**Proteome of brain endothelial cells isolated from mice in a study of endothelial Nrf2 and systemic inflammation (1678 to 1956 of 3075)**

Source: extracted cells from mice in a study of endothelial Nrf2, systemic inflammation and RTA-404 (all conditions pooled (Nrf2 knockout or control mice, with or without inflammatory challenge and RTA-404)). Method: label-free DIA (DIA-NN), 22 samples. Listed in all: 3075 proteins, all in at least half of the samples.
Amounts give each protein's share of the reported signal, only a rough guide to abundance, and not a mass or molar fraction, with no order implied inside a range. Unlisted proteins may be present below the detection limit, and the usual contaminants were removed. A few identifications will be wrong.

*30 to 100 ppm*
- Aamdc
- Abhd12
- Adk
- Ankfy1
- Ano6
- Apeh
- Atp13a1
- Atp8a1
- Atrx
- Capn1
- Cbx5
- Cdc37
- Ceacam2
- Ckap5
- Clec2d
- Cryzl2
- Csrp2
- Ctr9
- Cttnbp2nl
- Ddx18
- Ddx6
- Diablo
- Dync1li2
- Dynll2
- Eif3d
- Eif4g2
- Eng
- Ergic3
- Ermp1
- Fkbp9
- Fmnl2
- Fn1
- Gdpd1
- Golga2
- Gsdmd
- Gstm5
- Hexb
- Homer3
- Hpx
- Huwe1
- Irgm2
- Itgb4
- Itpr1
- Itpr2
- Itsn1
- Iws1
- Krt19
- Lama5
- Lamb1
- Lcp1
- Luc7l3
- Ly75
- Lyn
- Mad2l1
- Manf
- Mcts1
- Mtmr9
- Mtpap
- Napg
- Ndufa8
- Ndufa9
- Nfs1
- Numb
- Nxf1
- Pacs1
- Pcna
- Pfkp
- Pip4k2a
- Pip4k2b
- Pitpnb
- Plat
- Polr2a
- Ppm1a
- Prpf31
- Rad21
- Rbbp5
- Rilpl1
- Rock2
- Scfd1
- Seh1l
- Selenom
- Sf3b4
- Shank3
- Shmt2
- Slc12a2
- Slc38a5
- Snrpb/Snrpn
- Snrpd3
- Snx5
- Sord
- Srsf4
- Stau1
- Strn3
- Tars1
- Them6
- Timm50
- Tm9sf4
- Tnrc6b
- Ubxn6
- Xab2
- Zc3h11a

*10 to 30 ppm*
- Abcf1
- Ackr1
- Acsl3
- Acsl5
- Adam17
- Akr7a2
- Alad
- Ampd3
- Ap3s1
- Apom
- Arfgef2
- Arfip1
- Arhgap31
- As3mt
- Atl2
- Atp7a
- Atxn2l
- Bag6
- Baz1b
- Blvra
- Brd4
- C3
- Cav2
- Ccdc127
- Ccdc90b
- Cdc23
- Cdk11b
- Cdkn2aip
- Cend1
- Cept1
- Clcc1
- Clu
- Clybl
- Cops6
- Cpq
- Cpsf1
- Cpsf7
- Crocc
- Cryab
- Cryzl1
- Cul5
- Cwc15
- Dab2ip
- Ddx42
- Def6
- Dguok
- Dnajb2
- Dnajc3
- Dtd1
- Ece1
- Eef1e1
- Eif3i
- Eif6
- Entpd5
- Exoc7
- Fam114a2
- Fam162a
- Fut8
- Gimap4
- Gmds
- Gna13
- Gpkow
- Gpld1
- Gpx1
- Gpx7
- Gripap1
- Hccs
- Hdac2
- Heatr5b
- Hmgn1
- Hmgn5
- Htt
- Hycc1
- Ide
- Inpp1
- Inpp5a
- Ipo7
- Itga5
- Kdm1a
- Lactb
- Llgl1
- Lmcd1
- Lpp
- Lrba
- Lrrc8c
- Map4k2
- Mast4
- Max
- Mcc
- Mfsd1
- Mob1b/Mob1a
- Mospd2
- Mpp1
- Msi2
- Mtmr2
- Mtrex
- Naa50
- Nars1
- Nbas
- Nck1
- Ncoa5
- Nde1
- Ndufb3
- Ndufs2
- Nelfb
- Nemp1
- Nit1
- Nr3c1
- Nsdhl
- Nucb2
- Nup205
- Oas1a
- Oat
- Pdk2
- Pfkm
- Pggt1b
- Pip4k2c
- Pitrm1
- Plrg1
- Pml
- Pnpla6
- Polk
- Pon2
- Ppa1
- Ppm1g
- Ppp1r12c
- Ppp4r3a
- Ppp6r1
- Prkaa1
- Prodh
- Prxl2a
- Psmb10
- Psmd6
- Ptges3
- Pum2
- Pycr2
- Q8C3W1 (Uncharacterized protein C1orf198 homolog)
- Rab8b
- Rabep1
- Rabgap1
- Rae1
- Rbms2
- Rcc2
- Rock1
- S100a16
- Sardh
- Sec24d
- Sfr1
- Sipa1
- Slc12a7
- Slc25a10
- Smarce1
- Snw1
- Sox17
- Sptlc2
- Srsf9
- Ssrp1
- Tacc1
- Tcea1
- Tcof1
- Thoc3
- Tiprl
- Tmem9b
- Trap1
- Trim16
- Trip12
- Txlna
- Txnl1
- Txnrd1
- Uba3
- Ubap2l
- Ufd1
- Usp9x
- Vps36
- Vps45
- Vps4b
- Xrn2
- Znf326